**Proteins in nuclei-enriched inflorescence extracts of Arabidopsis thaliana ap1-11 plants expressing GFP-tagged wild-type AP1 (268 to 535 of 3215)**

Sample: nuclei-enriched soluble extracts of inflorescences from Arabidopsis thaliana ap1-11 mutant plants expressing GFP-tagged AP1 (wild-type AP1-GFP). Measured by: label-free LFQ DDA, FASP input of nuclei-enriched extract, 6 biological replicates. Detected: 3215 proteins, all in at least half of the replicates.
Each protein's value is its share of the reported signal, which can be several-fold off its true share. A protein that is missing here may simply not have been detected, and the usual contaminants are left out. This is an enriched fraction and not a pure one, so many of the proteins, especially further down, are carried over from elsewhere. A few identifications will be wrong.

Rank	Gene	Protein id	Description	Abundance (%)
268	CUT1	Q9XF43	3-ketoacyl-CoA synthase 6	0.071
269	HSP70-14	Q9S7C0	Heat shock 70 kDa protein 14	0.071
270	RPS12A	Q9S9P1	Small ribosomal subunit protein eS12z	0.07
271	GLT1	Q9LV03	Glutamate synthase 1 [NADH], chloroplastic	0.07
272	psaD1/PSAD2	Q9S7H1	Photosystem I reaction center subunit II-1, chloroplastic	0.07
273	At2g44640	O80503	Expressed protein	0.069
274	TIF3B1	Q9C5Z1	Eukaryotic translation initiation factor 3 subunit B	0.069
275	ABCC14	Q9LZJ5	ABC transporter C family member 14	0.069
276	VHA-D	Q9XGM1	V-type proton ATPase subunit D	0.068
277	APX3	Q42564	L-ascorbate peroxidase 3	0.068
278	OST1A	Q9SFX3	Dolichyl-diphosphooligosaccharide--protein glycosyltransferase subunit 1A	0.068
279	TMN12	F4JRE0	Transmembrane 9 superfamily member 12	0.068
280	RPL27AB	Q9LR33	Large ribosomal subunit protein uL15y	0.068
281	PIP1-3	Q08733	Aquaporin PIP1-3	0.068
282	HAT	Q9M2N5	Zinc finger BED domain-containing protein DAYSLEEPER	0.067
283	EXL6	Q93X94	GDSL esterase/lipase EXL6	0.067
284	SEOB	Q9SS87	Protein SIEVE ELEMENT OCCLUSION B	0.067
285	ISE4	Q9FJW0	RuvB-like helicase	0.066
286	atpF	P56759	ATP synthase subunit b, chloroplastic	0.066
287	DRP2B	Q9LQ55	Dynamin-2B	0.066
288	RPS15C	Q9FY65	Small ribosomal subunit protein uS19y	0.065
289	RPN1A	Q9SIV2	26S proteasome non-ATPase regulatory subunit 2 homolog A	0.065
290	ACLB-1	Q9C522	ATP-citrate synthase beta chain protein 1	0.065
291	FLR1	Q9LH52	Leucine-rich repeat protein FLOR 1	0.064
292	LHCB3	Q9S7M0	Chlorophyll a-b binding protein 3, chloroplastic	0.064
293	RPS15A	Q08112	Small ribosomal subunit protein uS19u	0.064
294	RPL17B	P51413	Large ribosomal subunit protein uL22y	0.063
295	At4g39680	O65655	SAP domain-containing protein	0.063
296	SMC2-2	Q9SN90	Structural maintenance of chromosomes protein 2-2	0.063
297	At1g80930	Q9SAG7	At1g80930/F23A5_23	0.063
298	MSJ1.11	Q9FMF9	Nuclear protein-like	0.062
299	CAM4/CAM1	P0DH96	Calmodulin-4	0.062
300	At4g14360	Q93YV7	Probable methyltransferase PMT3	0.062
301	MPPalpha1	Q9ZU25	Probable mitochondrial-processing peptidase subunit alpha-1, mitochondrial	0.062
302	KCR1	Q8L9C4	Very-long-chain 3-oxoacyl-CoA reductase 1	0.061
303	RPL10AA	Q8VZB9	Large ribosomal subunit protein uL1z	0.061
304	RPL1	Q9LY66	Large ribosomal subunit protein uL1c	0.061
305	GPAT6	O80437	Glycerol-3-phosphate 2-O-acyltransferase 6	0.061
306	RBCS-1A	P10795	Ribulose bisphosphate carboxylase small subunit 1A, chloroplastic	0.06
307	EBP1	Q96327	ERBB-3 BINDING PROTEIN 1	0.06
308	PRP19A	Q94BR4	Pre-mRNA-processing factor 19 homolog 1	0.06
309	DIR20	Q9C891	Dirigent protein 20	0.06
310	AATP1	Q39002	ADP,ATP carrier protein 1, chloroplastic	0.059
311	CALS9	Q9SFU6	Callose synthase 9	0.059
312	PPC2	Q5GM68	Phosphoenolpyruvate carboxylase 2	0.059
313	At1g61730	Q9SYA9	Probable transcription factor At1g61730	0.059
314	STT3A	Q93ZY3	Dolichyl-diphosphooligosaccharide--protein glycosyltransferase subunit STT3A	0.059
315	BAG7	Q9LVA0	BAG family molecular chaperone regulator 7	0.058
316	SEOA	Q93XX2	Protein SIEVE ELEMENT OCCLUSION A	0.058
317	CCT8	Q94K05	T-complex protein 1 subunit theta	0.058
318	rpoC2	P56764	DNA-directed RNA polymerase subunit beta''	0.058
319	NCL	Q8L636	Sodium/calcium exchanger NCL	0.058
320	RPL24B	P38666	Large ribosomal subunit protein eL24y	0.058
321	PLDALPHA1	Q38882	Phospholipase D alpha 1	0.057
322	GAPA1	P25856	Glyceraldehyde-3-phosphate dehydrogenase GAPA1, chloroplastic	0.057
323	TIP1-2	Q41963	Aquaporin TIP1-2	0.057
324	NUP93A	O22224	Nuclear pore complex protein NUP93A	0.057
325	TPT	Q9ZSR7	Triose phosphate/phosphate translocator TPT, chloroplastic	0.056
326	At5g41770	F4JZX8	Crooked neck protein, putative / cell cycle protein	0.056
327	T22K7_10	Q9M292	Nicalin	0.056
328	ENO2	P25696	Bifunctional enolase 2/transcriptional activator	0.055
329	RHM1	Q9SYM5	Trifunctional UDP-glucose 4,6-dehydratase/UDP-4-keto-6-deoxy-D-glucose 3,5-epimerase/UDP-4-keto-L-rhamnose-reductase RHM1	0.055
330	HXK1	Q42525	Hexokinase-1	0.055
331	F26K9_250	Q9LZI3	Plant invertase/pectin methylesterase inhibitor superfamily protein	0.055
332	NAD9	Q95748	NADH dehydrogenase [ubiquinone] iron-sulfur protein 3	0.055
333	AHA3	P20431	ATPase 3, plasma membrane-type	0.054
334	VDAC2	Q9FJX3	Mitochondrial outer membrane protein porin 2	0.054
335	U2A'	P43333	U2 small nuclear ribonucleoprotein A'	0.054
336	TIC110	Q8LPR9	Protein TIC110, chloroplastic	0.053
337	ABCB19	Q9LJX0	ABC transporter B family member 19	0.053
338	RPL30B	Q8VZ19	Large ribosomal subunit protein eL30y	0.053
339	rpoB	P50546	DNA-directed RNA polymerase subunit beta	0.053
340	APX1	Q05431	L-ascorbate peroxidase 1, cytosolic	0.053
341	RPL11	Q9MAP3	Large ribosomal subunit protein uL11c	0.053
342	STT3B	Q9FX21	Dolichyl-diphosphooligosaccharide--protein glycosyltransferase subunit STT3B	0.053
343	CYP73A5	P92994	Trans-cinnamate 4-monooxygenase	0.053
344	PRL1	Q42384	Protein pleiotropic regulatory locus 1	0.052
345	RPL27C	P51419	Large ribosomal subunit protein eL27x	0.052
346	RRP5	F4J8K6	rRNA biogenesis protein RRP5	0.052
347	F15H11.2	Q9S791	At1g70770	0.052
348	HDT3	Q9LZR5	Histone deacetylase HDT3	0.052
349	At2g34810	O64745	Berberine bridge enzyme-like 16	0.052
350	OEP161	Q9ZV24	Outer envelope pore protein 16-1, chloroplastic	0.051
351	GRF10	P48347	14-3-3-like protein GF14 epsilon	0.051
352	PLDALPHA2	Q9SSQ9	Phospholipase D alpha 2	0.051
353	CYP96A15	Q9FVS9	Alkane hydroxylase MAH1	0.051
354	TIF3E1	Q9C5Z3	Eukaryotic translation initiation factor 3 subunit E	0.051
355	ARP4	Q84M92	Actin-related protein 4	0.051
356	MFP1	Q9LW85	MAR-binding filament-like protein 1	0.051
357	At1g02813	F4HXM8	Uncharacterized protein	0.051
358	RPP1A	Q8LCW9	Large ribosomal subunit protein P1w	0.051
359	MSJ1.26	Q9FGF4	DNA polymerase V family	0.051
360	CCT3	Q84WV1	T-complex protein 1 subunit gamma	0.051
361	ALDH3F1	Q70E96	Aldehyde dehydrogenase family 3 member F1	0.05
362	FTIP4	Q9C8H3	FT-interacting protein 4	0.05
363	CAT3	Q42547	Catalase-3	0.05
364	GRF1	P42643	14-3-3-like protein GF14 chi	0.05
365	TIC100	Q8LPR8	Protein TIC 100	0.05
366	LACS1	O22898	Long chain acyl-CoA synthetase 1	0.049
367	T20N10_10	Q9LXT5	Ribosomal protein L1p/L10e family	0.049
368	SEC31B	Q8L611	Protein transport protein SEC31 homolog B	0.049
369	accD	P56765	Acetyl-coenzyme A carboxylase carboxyl transferase subunit beta, chloroplastic	0.049
370	At2g21160	P45434	Translocon-associated protein subunit alpha	0.049
371	CYC1-2	Q9FKS5	Cytochrome c1 2, heme protein, mitochondrial	0.049
372	At1g50920	Q9C6I8	Nucleolar GTP-binding protein 1	0.048
373	rpl2-A	P56791	Large ribosomal subunit protein uL2cz/uL2cy	0.048
374	GRF5	P42645	14-3-3-like protein GF14 upsilon	0.048
375	At3g12800	Q9LTV6	Peroxisomal 2,4-dienoyl-CoA reductase [(3E)-enoyl-CoA-producing]	0.048
376	PTAC10	F4JF21	Protein PLASTID TRANSCRIPTIONALLY ACTIVE 10	0.048
377	At2g20360	Q9SK66	NADH dehydrogenase [ubiquinone] 1 alpha subcomplex subunit 9, mitochondrial	0.048
378	PGK1	Q9LD57	Phosphoglycerate kinase 1, chloroplastic	0.048
379	NAP1;2	Q9ZUP3	Nucleosome assembly protein 1;2	0.047
380	HEXO3	Q8L7S6	Beta-hexosaminidase 3	0.047
381	NRPA1	Q9SVY0	DNA-directed RNA polymerase I subunit 1	0.047
382	SKS11	Q9LJF2	L-ascorbate oxidase pectinesterase-like protein pollen-specific protein-like	0.047
383	AVPL1	Q56ZN6	Pyrophosphate-energized membrane proton pump 2	0.047
384	CER1	F4HVY0	Very-long-chain aldehyde decarbonylase CER1	0.046
385	GAMMACA2	Q9C6B3	Gamma carbonic anhydrase 2, mitochondrial	0.046
386	At3g55410	F4IWV2	2-oxoglutarate dehydrogenase, mitochondrial	0.046
387	RPN2A	O48844	26S proteasome non-ATPase regulatory subunit 1 homolog A	0.045
388	At1g09640	O04487	Probable elongation factor 1-gamma 1	0.045
389	HMGA	Q43386	HMG-Y-related protein A	0.045
390	P5CSA	P54887	Delta-1-pyrroline-5-carboxylate synthase A	0.045
391	DEK3	Q9SUA1	DEK domain-containing chromatin-associated protein 3	0.045
392	BCA1	P27140	Beta carbonic anhydrase 1, chloroplastic	0.045
393	NOP2A	Q9FG73	25S rRNA (cytosine-C(5))-methyltransferase NOP2A	0.045
394	TPLATE	F4J8D3	Protein TPLATE	0.044
395	HIR1	Q9FM19	Hypersensitive-induced response protein 1	0.044
396	RPL10	Q9FY50	Large ribosomal subunit protein uL10c	0.044
397	LACS9	Q9CAP8	Long chain acyl-CoA synthetase 9, chloroplastic	0.044
398	UXS5	Q9SN95	UDP-glucuronic acid decarboxylase 5	0.044
399	LHCB1.2/LHCB1.1/LHCB1.3	Q8VZ87	Chlorophyll a-b binding protein 3, chloroplastic	0.044
400	RPT1A	Q9SSB5	26S proteasome regulatory subunit 7 homolog A	0.044
401	RH37	Q84W89	DEAD-box ATP-dependent RNA helicase 37	0.044
402	PDE334	Q42139	AT4g32260/F10M6_100	0.044
403	GASA4	P46690	Gibberellin-regulated protein 4	0.044
404	SKIP	O80653	SNW/SKI-interacting protein	0.044
405	BOP1	F4IH25	Ribosome biogenesis protein BOP1 homolog	0.044
406	MAGO	O23676	Protein mago nashi homolog	0.044
407	RPL22B	Q9M9W1	Large ribosomal subunit protein eL22z	0.043
408	TUBA3/TUBA5	Q56WH1	Tubulin alpha-3 chain	0.043
409	RPL13AB	Q9LRX8	Large ribosomal subunit protein uL13y	0.043
410	STKL1	Q8LG05	Transcription factor STKL1	0.043
411	RPL12C/RPL12A	P36212	Large ribosomal subunit protein bL12cx	0.043
412	GAD5	Q9LSH2	Glutamate decarboxylase 5	0.043
413	TOC34	Q38906	Translocase of chloroplast 34, chloroplastic	0.043
414	PAP25	O23244	Purple acid phosphatase 25	0.043
415	CCT7	Q9SF16	T-complex protein 1 subunit eta	0.043
416	At1g07790	Q9LQQ4	Histone H2B.1	0.043
417	RPL6	O23049	Large ribosomal subunit protein uL6c	0.043
418	SPT6	A8MS85	Transcription elongation factor SPT6 homolog	0.043
419	At1g62020	Q94A40	Coatomer subunit alpha-1	0.043
420	RPS2B/RPS2A	Q93VB8	Small ribosomal subunit protein uS5y/uS5u/uS5v	0.043
421	At1g33170	Q9C884	Probable methyltransferase PMT18	0.043
422	CRT1	O04151	Calreticulin-1	0.043
423	RPS6A	O48549	Small ribosomal subunit protein eS6z	0.043
424	PHB6	Q9SIL6	Prohibitin-6, mitochondrial	0.043
425	petB	P56773	Cytochrome b6	0.042
426	RPL37B/RPL37C/RPL37A	Q43292	Large ribosomal subunit protein eL37y	0.042
427	XTH3	Q9LJR7	Xyloglucan endotransglucosylase/hydrolase protein 3	0.042
428	At1g10580	A4FVN8	Pre-mRNA-processing factor 17	0.042
429	At3g07850	P49063	Exopolygalacturonase clone GBGA483	0.042
430	ACA2	O81108	Calcium-transporting ATPase 2, plasma membrane-type	0.042
431	PVA11	Q8VZ95	Vesicle-associated protein 1-1	0.042
432	EXL3	Q9FHM9	Protein EXORDIUM-like 3	0.042
433	MRO11.7	Q9FF91	GPI-anchored adhesin-like protein	0.042
434	At2g21870	Q9SJ12	Probable ATP synthase 24 kDa subunit, mitochondrial	0.042
435	FLN2	F4I0K2	Fructokinase-like 2, chloroplastic	0.042
436	At3g23620	Q9LUG5	Ribosome production factor 2 homolog	0.042
437	RPL32A	P49211	Large ribosomal subunit protein eL32z	0.042
438	HSP70-9	Q8GUM2	Heat shock 70 kDa protein 9, mitochondrial	0.042
439	VDAC3	Q9SMX3	Mitochondrial outer membrane protein porin 3	0.042
440	At1g52740	Q9C944	Probable histone H2A variant 3	0.042
441	RLK902	Q9LVI6	Probable inactive receptor kinase RLK902	0.042
442	RPS27B/RPS27A	Q9M2F1	Small ribosomal subunit protein eS27y	0.042
443	At1g06760	P26568	Histone H1.1	0.042
444	AGO1	O04379	Protein argonaute 1	0.042
445	RACK1B	Q9C4Z6	Small ribosomal subunit protein RACK1y	0.041
446	NUP133	F4IGA5	Nuclear pore complex protein NUP133	0.041
447	SUN1	Q9FF75	SUN domain-containing protein 1	0.041
448	RPN7	Q93Y35	26S proteasome non-ATPase regulatory subunit 6 homolog	0.041
449	RPL21	P51412	Large ribosomal subunit protein bL21c	0.041
450	CCT4	Q9LV21	T-complex protein 1 subunit delta	0.041
451	PSAE1	Q9S831	Photosystem I reaction center subunit IV A, chloroplastic	0.041
452	CCT6A	Q9M888	T-complex protein 1 subunit zeta 1	0.041
453	RPN5A	Q9FIB6	26S proteasome non-ATPase regulatory subunit 12 homolog A	0.04
454	PTAC3	F4J3M2	Plastid transcriptionally active 3	0.04
455	TOZ	Q9LFE2	Protein TORMOZ EMBRYO DEFECTIVE	0.04
456	HDT1	Q9FVE6	Histone deacetylase HDT1	0.04
457	EXPA6	Q38865	Expansin-A6	0.04
458	PED1	Q56WD9	3-ketoacyl-CoA thiolase 2, peroxisomal	0.04
459	VAMP721/VAMP722	Q9ZTW3	Vesicle-associated membrane protein 721	0.04
460	PSAG	Q9S7N7	Photosystem I reaction center subunit V, chloroplastic	0.04
461	RPL18B	P42791	Large ribosomal subunit protein eL18y	0.04
462	PFP-ALPHA1	Q9SYP2	Pyrophosphate--fructose 6-phosphate 1-phosphotransferase subunit alpha 1	0.04
463	At5g14170	Q9FMT4	SWI/SNF complex component SNF12 homolog	0.04
464	KAS1	P52410	3-oxoacyl-[acyl-carrier-protein] synthase I, chloroplastic	0.04
465	At3g28980	Q9MBG7	Mediator of RNA polymerase II transcription subunit-like protein, putative (DUF1216)	0.039
466	At2g47640	Q8RUH0	Small nuclear ribonucleoprotein Sm D2	0.039
467	PDIL1-1	Q9XI01	Protein disulfide isomerase-like 1-1	0.039
468	RTNLB1	Q9SUR3	Reticulon-like protein B1	0.039
469	RPS3C	Q9FJA6	Small ribosomal subunit protein uS3x	0.039
470	RPL5A	Q8LBI1	Large ribosomal subunit protein uL18z	0.039
471	FTSH11	Q9FGM0	ATP-dependent zinc metalloprotease FTSH 11, chloroplastic/mitochondrial	0.039
472	SYT1	Q9SKR2	Synaptotagmin-1	0.039
473	At1g26850	B9DFI7	Probable methyltransferase PMT2	0.039
474	TIC56	Q7Y1W1	Protein TIC 56, chloroplastic	0.039
475	FKBP53	Q93ZG9	Peptidyl-prolyl cis-trans isomerase FKBP53	0.039
476	RKL1	Q9LP77	Probable inactive receptor kinase At1g48480	0.039
477	TMN1	Q940G0	Transmembrane 9 superfamily member 1	0.039
478	DEK4	F4K4Y5	DEK domain-containing chromatin-associated protein 4	0.039
479	FTSH2	O80860	ATP-dependent zinc metalloprotease FTSH 2, chloroplastic	0.038
480	CCT2	Q940P8	T-complex protein 1 subunit beta	0.038
481	CALS3	Q9LXT9	Callose synthase 3	0.038
482	RPP2A	P51407	Large ribosomal subunit protein P2z	0.038
483	NOT1	F4HVV6	Transcription regulator	0.038
484	SAR1B	Q01474	Small COPII coat GTPase SAR1B	0.038
485	OST3B	Q9SYB5	Probable dolichyl-diphosphooligosaccharide--protein glycosyltransferase subunit 3B	0.038
486	CICDH	Q9SRZ6	Cytosolic isocitrate dehydrogenase [NADP]	0.038
487	MSI4	O22607	WD-40 repeat-containing protein MSI4	0.037
488	CCT5	O04450	T-complex protein 1 subunit epsilon	0.037
489	CGR2	Q9M2Y6	Probable pectin methylesterase CGR2	0.037
490	STP9	Q9SX48	Sugar transport protein 9	0.037
491	RPL8C	Q42064	Large ribosomal subunit protein uL2x	0.037
492	AHA2	P19456	ATPase 2, plasma membrane-type	0.037
493	CALS10	Q9SJM0	Callose synthase 10	0.037
494	At2g36580	Q9SJQ0	Pyruvate kinase	0.037
495	ATNPC1-2	F4JTN1	Patched family protein	0.037
496	RPL21E/RPL21A	Q9FDZ9	Large ribosomal subunit protein eL21x/eL21w	0.037
497	GYRBM	Q94BZ7	DNA gyrase subunit B, mitochondrial	0.037
498	At2g37470	Q9ZUS0	Histone H2B.4	0.036
499	RIN1	Q9FMR9	RuvB-like protein 1	0.036
500	RPS5B	P51427	Small ribosomal subunit protein uS7y	0.036
501	CCT1	P28769	T-complex protein 1 subunit alpha	0.036
502	rpoC1	P56763	DNA-directed RNA polymerase subunit beta'	0.036
503	At5g25754	F4JY76	Eukaryotic translation initiation factor 3 subunit L	0.036
504	CYTB5-E	Q42342	Cytochrome b5 isoform E	0.035
505	PSAL	Q9SUI4	Photosystem I reaction center subunit XI, chloroplastic	0.035
506	NDPK3	O49203	Nucleoside diphosphate kinase III, chloroplastic/mitochondrial	0.035
507	PES	Q9LYK7	Pescadillo homolog	0.035
508	CEL1	Q9CAC1	Endoglucanase 8	0.035
509	RPT5A	Q9SEI2	26S proteasome regulatory subunit 6A homolog A	0.035
510	RPL5	O04603	Large ribosomal subunit protein uL5c	0.035
511	PPC3	Q84VW9	Phosphoenolpyruvate carboxylase 3	0.035
512	At3g21540	Q9LVF2	Transducin family protein / WD-40 repeat family protein	0.035
513	PAG1	O23715	Proteasome subunit alpha type-3	0.034
514	At3g47520	Q9SN86	Malate dehydrogenase, chloroplastic	0.034
515	At1g07360	Q9LNV5	Zinc finger CCCH domain-containing protein 4	0.034
516	HSP90-5	Q9SIF2	Heat shock protein 90-5, chloroplastic	0.034
517	ATPC	Q96250	ATP synthase subunit gamma, mitochondrial	0.034
518	HIR2	Q9CAR7	Hypersensitive-induced response protein 2	0.034
519	RS41	P92966	Serine/arginine-rich splicing factor RS41	0.034
520	At1g63810	Q0WVM5	Nucleolar protein	0.033
521	GLDP1	Q94B78	Glycine dehydrogenase (decarboxylating) 1, mitochondrial	0.033
522	RANGAP1	Q9LE82	RAN GTPase-activating protein 1	0.033
523	RPT3	Q9SEI4	26S proteasome regulatory subunit 6B homolog	0.033
524	GLN1-3	Q9LVI8	Glutamine synthetase cytosolic isozyme 1-3	0.033
525	FXG1	Q9FXE5	Alpha-L-fucosidase 3	0.033
526	PWP2	Q8VYZ5	Periodic tryptophan protein 2	0.033
527	ABCC1	Q9C8G9	ABC transporter C family member 1	0.033
528	ILA	F4I893	Protein ILITYHIA	0.033
529	SLP1	Q93VP9	SPFH/Band 7/PHB domain-containing membrane-associated protein family	0.033
530	At1g22410	Q9SK84	Phospho-2-dehydro-3-deoxyheptonate aldolase	0.033
531	CYTB5-D	Q9ZWT2	Cytochrome B5 isoform D	0.033
532	At4g04940	Q93YS7	Putative WD-repeat membrane protein	0.033
533	SRP-54C	P49967	Signal recognition particle subunit SRP54 3	0.033
534	PCK2	B5X574	Phosphoenolpyruvate carboxykinase (ATP) 2	0.033
535	NRPB5A	O81098	DNA-directed RNA polymerases II and IV subunit 5A	0.033